**RPL34B – Large ribosomal subunit protein eL34y in Arabidopsis thaliana**

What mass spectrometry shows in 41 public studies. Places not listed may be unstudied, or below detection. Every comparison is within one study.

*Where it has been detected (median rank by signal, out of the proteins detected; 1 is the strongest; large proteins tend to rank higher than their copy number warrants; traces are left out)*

• mature pollen	rank 41 of 3700 (1 study)
• embryo	rank 94 of 1900 (1 study)
• dry seed	rank 180 of 2800 (1 study)
• cell suspension culture	rank 280 of 4800 (1 study)
• whole plant	rank 320 of 4600 (4 studies, 210 to 700)
• seed	rank 560 of 4600 (2 studies, 420 to 710)
• root	rank 900 of 5700 (6 studies, 190 to 1800)
• cultured cells	rank 860 of 4700 (2 studies, 16 to 1700)
• seedling	rank 990 of 5400 (7 studies, 410 to 1900)
• leaf	rank 1100 of 3100 (5 studies, 900 to 2200)
• shoot	rank 1700 of 4400 (5 studies, 250 to 3700)

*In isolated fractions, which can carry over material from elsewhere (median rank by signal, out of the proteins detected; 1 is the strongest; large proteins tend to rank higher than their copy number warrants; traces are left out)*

• inflorescence, nuclei-enriched extract	rank 110 of 3200 (1 study)
• seed, monosomes	rank 280 of 6300 (1 study)
• leaf, membranes	rank 210 of 2600 (1 study)
• chloroplasts	rank 320 of 3700 (1 study)
• leaf nuclei, nuclear extract	rank 330 of 1600 (1 study)
• shoot, thylakoids	rank 500 of 2600 (1 study)
• cultured cells, clathrin-coated vesicles	rank 670 of 3400 (1 study)
• leaf, cell wall	rank 640 of 2300 (1 study)
• seed, polysomes	rank 1400 of 5300 (1 study)

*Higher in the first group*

• 8 h high light vs normal light, in leaves of 5-week-old Arabidopsis thaliana Col-0 plants: 3× (n=4)
• 26 h vs 6 h after imbibition, in seeds of Arabidopsis thaliana Col-0: 8.6× (n=3)
• 48 h vs 26 h after imbibition, in seeds of Arabidopsis thaliana Col-0: 1.8× (n=3)
• var1-1 mutant vs wild type, at 22 °C, in whole Arabidopsis thaliana plants: 1.8× (n=3)
• carbon starvation vs control with carbon, in atg5 knockout, in Arabidopsis thaliana plants: 1.9× (n=4)
• carbon starvation vs control with carbon, in atg8 nine-gene mutant, in Arabidopsis thaliana plants: 1.9× (n=4)

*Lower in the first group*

• Cvi-0 vs Col-0, imbibed seeds, monosomal fraction, in seeds of Arabidopsis thaliana accession Cvi-0 vs seeds of Arabidopsis thaliana accession Col-0: 11× (n=3)

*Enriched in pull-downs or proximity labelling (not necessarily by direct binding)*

• YFP-RH3 pull-down vs untransformed control, Pst DC3000 hrcC- inoculated, in anti-GFP pull-downs from leaves of adult Arabidopsis thaliana plants inoculated with Pseudomonas syringae pv. tomato DC3000 hrcC-: 7× (n=3)
• YFP-RH3 pull-down vs untransformed control, Pst DC3000 (HopZ1a) inoculated, in anti-GFP pull-downs from leaves of adult Arabidopsis thaliana plants inoculated with Pseudomonas syringae pv. tomato DC3000 (HopZ1a): 3.1× (n=3)
• RPL18 pull-down vs Col-0 control, in immunoprecipitates from total extracts of Arabidopsis thaliana seedlings: quantified only in RPL18 IP (n=2)
• RPL18 pull-down vs Col-0 control, in immunoprecipitates from mitochondria-enriched fractions of Arabidopsis thaliana seedlings: quantified only in RPL18 IP (n=2)
• ERC1-TurboID pull-down vs TurboID alone, in streptavidin pull-downs of biotinylated proteins from Arabidopsis thaliana seedlings expressing TurboID: 2.2× (n=3)